Oxsr1 – Serine/threonine-protein kinase OSR1, Rattus norvegicus [A0A8I5ZNK2]

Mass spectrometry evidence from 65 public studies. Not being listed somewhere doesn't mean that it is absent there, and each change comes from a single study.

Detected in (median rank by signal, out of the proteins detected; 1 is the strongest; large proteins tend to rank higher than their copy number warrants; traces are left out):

- left atrium	rank 1000 of 5600 (1 study)
- trigeminal ganglion	rank 980 of 4800 (1 study)
- blood	rank 550 of 1400 (1 study)
- NR8383 cells	rank 1200 of 6000 (1 study)
- right atrium	rank 1200 of 5700 (1 study)
- right ventricle	rank 1200 of 5300 (1 study)
- left ventricle	rank 1200 of 5400 (1 study)
- neurointermediate lobe of pituitary	rank 1500 of 7400 (2 studies, 1400 to 1600)
- lung	rank 1600 of 7600 (2 studies, 1300 to 1800)
- prostate	rank 1200 of 3900 (1 study)
- heart	rank 1400 of 4300 (8 studies, middle half 1100 to 1800)
- oligodendrocyte precursor cells	rank 1300 of 3400 (1 study)
- PC12 cells	rank 1400 of 3700 (2 studies, 1200 to 1500)
- heart left ventricle	rank 1300 of 3300 (4 studies, 1000 to 2100)
- cortical neurons	rank 1600 of 4700 (1 study)
- lateral septum	rank 1500 of 3800 (1 study)
- bone marrow mesenchymal stromal cells	rank 2100 of 7300 (1 study)
- spinal cord	rank 1900 of 6200 (3 studies, 1300 to 4200)
- INS-1E cells	rank 2500 of 10000 (1 study)
- cerebellar white matter	rank 1800 of 4900 (1 study)
- Sertoli cells	rank 1800 of 4400 (1 study)
- cultured neuronal cells	rank 2100 of 6300 (1 study)
- astrocytes	rank 1600 of 3700 (1 study)
- kidney	rank 2300 of 7300 (3 studies, 1400 to 2700)
- hippocampus	rank 1900 of 4800 (7 studies, 1100 to 2300)
- nucleus accumbens	rank 2200 of 5900 (2 studies, 1500 to 2800)
- skeletal muscle	rank 1700 of 3400 (1 study)
- thymus	rank 1800 of 3800 (1 study)
- INS-1 832/13 cells	rank 1600 of 3200 (1 study)
- INS-1 cells	rank 2200 of 5000 (1 study)
- primitive heart tube	rank 2600 of 7100 (1 study)
- atrial cardiomyocytes	rank 2100 of 4400 (1 study)
- cardiomyocytes	rank 2000 of 4000 (3 studies, 1700 to 2300)
- glomerulus	rank 2600 of 6200 (1 study)
- kidney tubules	rank 2500 of 5900 (1 study)
- RCS cells	rank 1900 of 3400 (1 study)
- heart primordium	rank 2800 of 7200 (1 study)
- R28 cells	rank 2200 of 4200 (1 study)
- ovary	rank 1600 of 2400 (1 study)
- frontal cortex	rank 2700 of 6700 (1 study)
- cerebellum molecular layer	rank 2400 of 5100 (1 study)
- testis	rank 2600 of 5600 (1 study)
- submandibular gland	rank 2400 of 4700 (1 study)
- cardiac fibroblasts	rank 1900 of 2800 (1 study)
- spermatids	rank 2400 of 4200 (1 study)
- brain	rank 2300 of 3900 (3 studies, 1300 to 2300)
- spermatocytes	rank 2600 of 4300 (1 study)
- liver	rank 2700 of 4300 (4 studies, 1800 to 3200)
- medial amygdala	rank 3100 of 4500 (1 study)

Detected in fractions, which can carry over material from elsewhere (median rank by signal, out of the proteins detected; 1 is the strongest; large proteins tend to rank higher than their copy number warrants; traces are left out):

- INS-1E cells, cytoplasm	rank 1100 of 6800 (1 study)

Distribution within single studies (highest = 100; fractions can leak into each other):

- fractions of INS-1E cells: cytoplasm 100, whole 25, nucleus 3, membranes 2

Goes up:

- 3 days of differentiation vs undifferentiated myoblasts — membrane-enriched fraction of rat L6 myoblast cell line differentiated into myotubes — 1.4-fold (n=3)
- 7-day myotubes vs undifferentiated myoblasts — membrane-enriched fraction of rat L6 myoblast cell line differentiated into myotubes — 2-fold (n=3)

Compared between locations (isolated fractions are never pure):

- cytoplasm vs total lysate — Rattus norvegicus INS-1E cells — 2.9-fold higher (n=3)
- membrane fraction vs total lysate — Rattus norvegicus INS-1E cells — 14-fold lower (n=3)
- nucleus vs total lysate — Rattus norvegicus INS-1E cells — 10-fold lower (n=3)
- lung vs kidney — Rattus norvegicus — 1.6-fold higher (n=4)
- leg muscle vs kidney — Rattus norvegicus — 1.8-fold higher (n=4)